# Os02g0634500 – ATP-dependent Clp protease proteolytic subunit in Oryza sativa

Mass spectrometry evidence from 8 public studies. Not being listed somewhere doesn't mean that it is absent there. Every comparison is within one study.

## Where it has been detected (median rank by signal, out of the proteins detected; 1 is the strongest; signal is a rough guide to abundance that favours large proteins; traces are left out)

  leaf (Oryza sativa with Schizotetranychus oryzae) [no. 32 of 510 (1 study)]
  leaf [no. 270 of 6800 (6 studies, 36 to 1700)]
  seedling [no. 340 of 4200 (1 study)]
  shoot [no. 570 of 4300 (1 study)]
  shoot (Oryza sativa with Rhizoctonia solani) [no. 580 of 4300 (1 study)]
  seed [no. 940 of 6000 (1 study)]